# Urine metabolites of male Swiss Webster mice mono-colonized with Clostridium sporogenes

Germ-free male Swiss Webster mice were colonized with a single gut bacterium, Clostridium sporogenes, and kept on standard chow for four weeks before urine was collected. C. sporogenes is an anaerobe that ferments amino acids in pairs (Stickland fermentation), turning aromatic amino acids into reduced acids that the host can absorb and conjugate. Metabolites were measured by reversed-phase LC-MS in positive mode and named by matching retention time and mass to a library of authentic standards.

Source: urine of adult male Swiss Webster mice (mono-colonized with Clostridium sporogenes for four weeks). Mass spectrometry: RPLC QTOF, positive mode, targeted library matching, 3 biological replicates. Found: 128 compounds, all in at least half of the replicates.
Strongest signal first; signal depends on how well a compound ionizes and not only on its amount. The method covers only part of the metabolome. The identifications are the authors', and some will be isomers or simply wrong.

Hippuric acid; Creatinine; N-(Indol-3-ylacetyl)alanine; Isovalerylglycine; Phenylacetylglycine; Hexanoylglycine; Cinnamoylglycine; Creatine; Xanthurenic acid; Guanidinoacetic acid; N-Acetyltyrosine; Choline; N-Acetylglutamine; Leucine or Norleucine; Taurine; Pantothenic acid; 2-Methylbutyrylglycine; Allantoin; Nicotinamide; Kynurenic acid; Betaine; 1-Methylnicotinamide; Trigonelline; Pyroglutamic acid; Carnitine; N-Acetylphenylalanine; 5'-Methylthioadenosine; Methionine; 5-Aminopentanoic acid or Valine; Adenosine.
N-Butyrylglycine; Phenylalanine; 4-Guanidinobutanoic acid; Sphinganine; N6,N6,N6-Trimethyllysine; Glutamine; 2-Methylhippuric acid; Tiglylglycine; Arginine; N-Acetylleucine; 3-Methylhistidine; Urocanic acid; Indolelactic acid; Allo-isoleucine or Isoleucine; 5-Hydroxytryptophan; Tyrosine; N-Acetylmethionine; 4-Pyridoxic acid; Imidazoleacetic acid; 4-Acetamidobutanoic acid; 4-Hydroxybenzoic acid; 3-Methylhistamine; Glycerophosphocholine; Phenylacetic acid; 2-Aminobenzoic acid; N-Acetyllysine; Tryptophan; Syringic acid; p-Coumaric acid; N-Acetylglutamic acid.
Hexose phosphate; Cystathionine; Uracil; Asparagine; Lumichrome; 5-Hydroxymethyl-2-furancarboxylic acid; Hypoxanthine; 5-Phenylvaleric acid; 1-Aminocyclopropane-1-carboxylic acid; Uridine; Riboflavin; 4-Methylcatechol; Cytosine; Homovanillic acid; 5,6-Dihydrothymine; AICA riboside; Caffeic acid; Cadaverine; Cystine; Palmitic acid; Homocitrulline; 1,6-Anhydroglucose; Levulinic acid; Pyrogallol; Citrulline; 3-Hydroxy-2-methyl-4-pyrone; Phenylacetylglutamine; Suberylglycine; Histidine; N-Acetylneuraminic acid.
Ferulic acid; Phosphocholine; Thymidine; Acetylcarnitine; Adipic acid; cAMP; Hexosamine; AICAR; N-Acetylhexosamine; Deoxycarnitine; Azelaic acid; 2-Hydroxyphenylacetic acid; Lysine; Serine; CAR 3:0; Guanosine; Alanine or Beta-Alanine or Sarcosine; N-Acetylasparagine; 4-Hydroxybenzaldehyde; Quinic acid; 3-Methylglutaconic acid; Octanoylglycine; 4-Aminophenol; Erythritol or Threitol; Carnosine; Methyl indole-3-acetate; MG 14:0; N-Amidinoaspartic acid; Inosine; Indole-3-butyric acid.
Sebacic acid; 3-Methoxytyramine: detected in 2 of 3; Pyridoxal; 2-Aminoadipic acid; Tryptophanamide; 3-Phenylpropionylglycine; N6-Isopentenyladenine; 5-Methoxysalicylic acid.

Hippuric acid and creatinine lead the list. Many glycine conjugates also rank high, including isovaleryl-, phenylacetyl-, hexanoyl- and cinnamoylglycine; these form when the host conjugates acids supplied by bacteria, the diet or its own metabolism. N-(indol-3-ylacetyl)alanine, a conjugate of the tryptophan-derived indole-3-acetic acid, sits among the top few.